## Glucosylsphingosine and hexosylceramides in human HEK293 cells carrying GBA1 L444P

HEK293 cells carrying L444P, a severe Gaucher disease mutation in GBA1, were compared with wild-type cells by targeted HILIC LC-MS/MS of hexosylceramides and hexosylsphingosines. L444P destabilises glucocerebrosidase, the lysosomal enzyme that breaks down glucosylceramide and glucosylsphingosine.

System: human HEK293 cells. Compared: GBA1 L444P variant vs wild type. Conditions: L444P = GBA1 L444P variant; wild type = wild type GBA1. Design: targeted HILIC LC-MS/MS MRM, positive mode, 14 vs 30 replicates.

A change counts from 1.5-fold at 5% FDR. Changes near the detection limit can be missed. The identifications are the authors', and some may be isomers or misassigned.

Of 21 compounds tested, 4 were higher and 2 lower in “L444P” than in “wild type”.

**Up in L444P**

| molecule | fold | same direction in | q |
| --- | --- | --- | --- |
| Glucosylsphingosine | 6.1x | 14/14 | 1e-30 |
| GalCer 18:1;O2/24:0 | 1.7x | 14/14 | 4e-09 |
| GalCer 18:1;O2/24:1 | 1.6x | 13/14 | 5e-06 |
| GalCer 18:1;O2/22:0 | 1.5x | 14/14 | 2e-07 |

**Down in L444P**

| name | fold | same direction in | q |
| --- | --- | --- | --- |
| GlcCer 18:2;O2/18:0 | 1.9x | 14/14 | 5e-06 |
| GalCer 18:2;O2/18:0 | 1.5x | 14/14 | 5e-06 |

Glucosylsphingosine, a glucocerebrosidase substrate, rises markedly. Very-long-chain galactosylceramides (22:0, 24:0, 24:1) increase modestly, while GlcCer 18:2;O2/18:0 and GalCer 18:2;O2/18:0 decrease.